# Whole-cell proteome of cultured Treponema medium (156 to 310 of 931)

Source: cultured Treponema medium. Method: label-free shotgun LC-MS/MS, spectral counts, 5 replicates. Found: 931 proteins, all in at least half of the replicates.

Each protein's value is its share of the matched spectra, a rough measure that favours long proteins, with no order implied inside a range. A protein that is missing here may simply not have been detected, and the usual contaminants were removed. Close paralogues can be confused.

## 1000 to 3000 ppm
- eno, Enolase [A0AAE6M6D2]
- flaB, Flagellin [A0A0B7GSK7]
- ftsH, ATP-dependent zinc metalloprotease FtsH [A0A0B7GPU4]
- fusA, Elongation factor G [A0A0B7GY56]
- gapA, Glyceraldehyde-3-phosphate dehydrogenase [A0A0B7GZA6]
- gatB, Aspartyl/glutamyl-tRNA(Asn/Gln) amidotransferase subunit B [A0AA87TEE4]
- gctB, CoA-transferase subunit beta [A0A0B7GUQ3]
- gluD, Glutamate dehydrogenase [A0A0B7GUB4]
- HMPREF9195_00031, Methyl-accepting transducer domain-containing protein [A0AA87NP90]
- HMPREF9195_00036, DUF3798 domain-containing protein [A0AA87NW78]
- HMPREF9195_00042, Methyl-accepting chemotaxis protein [A0AA87THI4]
- HMPREF9195_00082, Methyl-accepting chemotaxis protein [A0AA87NUZ2]
- HMPREF9195_00105, Tetratricopeptide repeat protein [A0AA87NNY9]
- HMPREF9195_00139, Tetratricopeptide repeat-like domain-containing protein [A0AA87NU22]
- HMPREF9195_00168, Aspartate ammonia-lyase [A0AA87NP35]
- HMPREF9195_00178, Uncharacterized protein [A0AA87TG26]
- HMPREF9195_00181, Magnesium transporter MgtE [A0AA87THP4]
- HMPREF9195_00219, Uncharacterized protein [A0AA87NRF9]
- HMPREF9195_00221, V-type proton ATPase subunit E [A0AA87NSX1]
- HMPREF9195_00258, 3-hydroxybutyryl-CoA dehydrogenase [A0AA87TFI9]
- HMPREF9195_00263, Tyrosine-protein kinase G-rich domain-containing protein [A0AA87NMZ6]
- HMPREF9195_00278, ATP-grasp domain-containing protein [A0AA87NN07]
- HMPREF9195_00293, Pyruvate kinase [A0AA87NN21]
- HMPREF9195_00326, Helicase HerA-like C-terminal domain-containing protein [A0AA87NRK9]
- HMPREF9195_00372, SCP domain-containing protein [A0AA87NRP1]
- HMPREF9195_00396, Restriction endonuclease type IV Mrr domain-containing protein [A0AA87TFM8]
- HMPREF9195_00406, Uncharacterized protein [A0AA87NSL6]
- HMPREF9195_00409, Purine nucleoside phosphorylase [A0AA87TFM3]
- HMPREF9195_00441, Lipoprotein [A0AA87TFQ0]
- HMPREF9195_00482, Cyclic nucleotide-binding domain-containing protein [A0AA87NSR7]
- HMPREF9195_00511, Uncharacterized protein [A0AA87TFP7]
- HMPREF9195_00536, Guanylate cyclase domain-containing protein [A0AA87NSV4]
- HMPREF9195_00544, Uncharacterized protein [A0AA87NTT5]
- HMPREF9195_00557, Methyl-accepting chemotaxis protein [A0AA87TFQ9]
- HMPREF9195_00559, Dipeptidase [A0AA87NTU3]
- HMPREF9195_00570, Sulfatase-modifying factor enzyme-like domain-containing protein [A0AA87TFT5]
- HMPREF9195_00587, AB hydrolase-1 domain-containing protein [A0AA87TFS0]
- HMPREF9195_00629, DUF4139 domain-containing protein [A0AA87TFT8]
- HMPREF9195_00637, Uncharacterized protein [A0AA87NS27]
- HMPREF9195_00692, Uncharacterized protein [A0AA87TGZ4]
- HMPREF9195_00704, Rhodanese domain-containing protein [A0AA87TFB9]
- HMPREF9195_00790, Beta sliding clamp [A0AA87TFA2]
- HMPREF9195_00828, Oligopeptidase F [A0AA87NN43]
- HMPREF9195_00838, Inosine-5'-monophosphate dehydrogenase [A0AA87TFB7]
- HMPREF9195_00840, Uncharacterized protein [A0AA87NSV0]
- HMPREF9195_00859, Competence protein ComEA helix-hairpin-helix repeat region [A0AA87NN62]
- HMPREF9195_00876, 8-amino-7-ketopelargonate synthase [A0AA87NRD8]
- HMPREF9195_00877, NAD-dependent epimerase/dehydratase domain-containing protein [A0AA87NRU9]
- HMPREF9195_00883, Methyl-accepting transducer domain-containing protein [A0AA87TFC8]
- HMPREF9195_00889, DUF5723 domain-containing protein [A0AA87NN80]
- HMPREF9195_00890, ribose-phosphate diphosphokinase [A0AA87NSQ1]
- HMPREF9195_00919, Periplasmic binding protein domain-containing protein [A0AA87NRE5]
- HMPREF9195_00923, Oxaloacetate decarboxylase alpha subunit [A0AA87TF37]
- HMPREF9195_00953, Amino acid carrier protein [A0AA87TF55]
- HMPREF9195_01049, Uncharacterized protein [A0AA87TF90]
- HMPREF9195_01052, Restriction endonuclease type IV Mrr domain-containing protein [A0AA87NM58]
- HMPREF9195_01188, ADP-ribosylglycohydrolase [A0AA87NMG5]
- HMPREF9195_01201, Methyl-galactoside transport system permease [A0AA87NM37]
- HMPREF9195_01244, DUF5940 domain-containing protein [A0AA87TGM3]
- HMPREF9195_01245, Glycine reductase [A0AA87NS86]
- HMPREF9195_01249, CstA N-terminal domain-containing protein [A0AA87NMK2]
- HMPREF9195_01318, Uncharacterized protein [A0AA87NPZ7]
- HMPREF9195_01351, Outer membrane protein beta-barrel domain-containing protein [A0AA87NQJ1]
- HMPREF9195_01354, D-isomer specific 2-hydroxyacid dehydrogenase NAD-binding domain-containing protein [A0AA87NUD9]
- HMPREF9195_01356, Hexokinase [A0AA87TEV2]
- HMPREF9195_01366, Peptidase S9 prolyl oligopeptidase catalytic domain-containing protein [A0AA87NQJ8]
- HMPREF9195_01394, Microcystin LR degradation protein MlrC [A0AA87NPS9]
- HMPREF9195_01432, Glutaconate CoA-transferase subunit B [A0AA87TER8]
- HMPREF9195_01435, ATPase BadF/BadG/BcrA/BcrD type domain-containing protein [A0AA87TER3]
- HMPREF9195_01436, (R)-2-hydroxyglutaryl-CoA dehydratase subunit alpha [A0AA87TGD5]
- HMPREF9195_01437, Benzoyl-CoA reductase, subunit C [A0AA87NRR8]
- HMPREF9195_01438, Leucine-rich repeat domain-containing protein [A0AA87NLN1]
- HMPREF9195_01441, DUF4398 domain-containing protein [A0AA87NM54]
- HMPREF9195_01447, HD domain-containing protein [A0AA87TES1]
- HMPREF9195_01522, Endonuclease/exonuclease/phosphatase domain-containing protein [A0AA87NLS0]
- HMPREF9195_01537, Flagellar Assembly Protein A N-terminal region domain-containing protein [A0AA87NLS8]
- HMPREF9195_01563, Flagellar hook protein FlgE [A0AA87NRA0]
- HMPREF9195_01566, OmpA-like domain-containing protein [A0AA87NPI7]
- HMPREF9195_01567, Flagellar protein FliL [A0AA87NLV5]
- HMPREF9195_01583, M18 family aminopeptidase [A0AA87NQY1]
- HMPREF9195_01601, Aminopeptidase [A0AA87NSB9]
- HMPREF9195_01607, Diaminopropionate ammonia-lyase [A0AA87TG86]
- HMPREF9195_01617, Uncharacterized protein [A0AA87NTY4]
- HMPREF9195_01675, Xaa-Pro aminopeptidase [A0AA87NM14]
- HMPREF9195_01693, 6-bladed beta-propeller [A0AA87TE89]
- HMPREF9195_01703, PPM-type phosphatase domain-containing protein [A0AA87NQ92]
- HMPREF9195_01812, Phosphoglucomutase [A0AA87NTH3]
- HMPREF9195_01816, DUF4878 domain-containing protein [A0AA87TED2]
- HMPREF9195_01818, VWFA domain-containing protein [A0AA87NQQ6]
- HMPREF9195_01826, YbbR-like protein [A0AA87NRL3]
- HMPREF9195_01862, IPT/TIG domain-containing protein [A0AA87TFZ8]
- HMPREF9195_01870, Xanthine/uracil/vitamin C permease [A0AA87NPQ9]
- HMPREF9195_01896, Zinc metalloprotease [A0AA87NKX8]
- HMPREF9195_01904, Methyl-accepting transducer domain-containing protein [A0AA87TEG9]
- HMPREF9195_01906, Transketolase [A0AA87TEG7]
- HMPREF9195_01926, Dipeptidase [A0AA87NL07]
- HMPREF9195_01936, PPM-type phosphatase domain-containing protein [A0AA87TEH6]
- HMPREF9195_01958, Bacterial surface antigen (D15) domain-containing protein [A0AA87NLP9]
- HMPREF9195_01993, Uncharacterized protein [A0AA87NP83]
- HMPREF9195_02032, Dicarboxylate/amino acid:cation symporter [A0AA87NQA9]
- HMPREF9195_02061, P-type Cu(+) transporter [A0AA87TE69]
- HMPREF9195_02063, Selenium metabolism protein SsnA [A0AA87NQC9]
- HMPREF9195_02120, Thioredoxin [A0AA87TEA1]
- HMPREF9195_02121, Thioredoxin reductase [A0AA87TE86]
- HMPREF9195_02126, Maltose/maltodextrin transport system permease protein MalG [A0AA87TFN9]
- HMPREF9195_02127, Maltose/maltodextrin transport system permease protein [A0AA87NQ75]
- HMPREF9195_02183, C4-type zinc ribbon domain-containing protein [A0AA87NQI1]
- HMPREF9195_02205, Lipoprotein [A0AA87NPY4]
- HMPREF9195_02237, ABC3 transporter permease protein domain-containing protein [A0AA87NPZ9]
- HMPREF9195_02272, ABC transporter domain-containing protein [A0AA87NKU6]
- HMPREF9195_02278, Uncharacterized protein [A0AA87TE09]
- HMPREF9195_02292, Protein HflC [A0AA87NSV3]
- HMPREF9195_02353, Extracellular solute-binding protein [A0AA87TFF8]
- HMPREF9195_02368, Uncharacterized protein [A0AA87TFG2]
- mglB, Glucose/galactose-binding lipoprotein [A0A0B7GVQ8]
- pfkA, ATP-dependent 6-phosphofructokinase [A0AA87TGX3]
- pyrG, CTP synthase [A0AA87NRH1]
- rho, Transcription termination factor Rho [A0AA87NL78]
- rnfD, Ion-translocating oxidoreductase complex subunit D [A0AA87NS47]
- rplE, Large ribosomal subunit protein uL5 [A0AA87TFT1]
- rpoC, DNA-directed RNA polymerase subunit beta' [A0A0B7GUF6]

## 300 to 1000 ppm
- dnaJ, Chaperone protein DnaJ [A0AA87TFE9]
- fabV, Trans-2-enoyl-CoA reductase [A0AA87NUI4]
- glgA, Glycogen synthase [A0AA87TE03]
- HMPREF9195_00209, Polymorphic outer membrane protein [A0AA87NVD5]
- HMPREF9195_00234, DUF2259 domain-containing protein [A0AA87NRG4]
- HMPREF9195_00322, RNA-binding protein KhpB N-terminal domain-containing protein [A0AA87TH49]
- HMPREF9195_00382, Uncharacterized protein [A0AA87TFM0]
- HMPREF9195_00542, thymidine phosphorylase [A0AA87TFQ6]
- HMPREF9195_00595, C-terminal processing peptidase [A0AA87NSE1]
- HMPREF9195_00748, Phosphomannomutase/phosphoglucomutase [A0AA87TFE5]
- HMPREF9195_00760, KaiC-like domain-containing protein [A0AA87NS20]
- HMPREF9195_00763, Uncharacterized protein [A0AA87TFE8]
- HMPREF9195_00855, Lipocalin-like domain-containing protein [A0AA87NSW2]
- HMPREF9195_00992, Peroxiredoxin [A0AA87NME5]
- HMPREF9195_01261, FAD-binding PCMH-type domain-containing protein [A0AA87NS94]
- HMPREF9195_01376, Uncharacterized protein [A0AA87NRL0]
- HMPREF9195_01489, Uridylate kinase [A0AA87NPX6]
- HMPREF9195_01547, Peptidase S8/S53 domain-containing protein [A0AA87TG59]
- HMPREF9195_01568, Flagellar motor switch protein FliM [A0AA87NQV9]
- HMPREF9195_01569, Flagellar motor switch protein FliN [A0AA87NQ02]
- HMPREF9195_01598, Tetratricopeptide repeat protein [A0AA87NR04]
- HMPREF9195_01707, Rhodanese domain-containing protein [A0AA87NT87]
- HMPREF9195_01799, ABC transporter periplasmic binding protein, thiB subfamily [A0AA87TEC6]
- HMPREF9195_01831, LemA family protein [A0AA87TED7]
- HMPREF9195_01868, Uncharacterized protein [A0AA87NLK1]
- HMPREF9195_01999, Uncharacterized protein [A0AA87TE66]
- HMPREF9195_02239, Membrane iron-sulfur containing protein FtrD-like domain-containing protein [A0AA87NK87]
- HMPREF9195_02293, Protein HflK [A0AA87TE12]
- HMPREF9195_02382, Alcohol dehydrogenase iron-type/glycerol dehydrogenase GldA domain-containing protein [A0AA87TDX6]
- hslU, ATP-dependent protease ATPase subunit HslU [A0AA87NNZ1]
- pdxB, 4-phosphoerythronate dehydrogenase [A0A0B7GX89]
- rnfE, Ion-translocating oxidoreductase complex subunit E [A0AA87NNU9]
- rpoB, DNA-directed RNA polymerase subunit beta [A0A0B7GX19]
- ychF, Ribosome-binding ATPase YchF [A0AA87NRC4]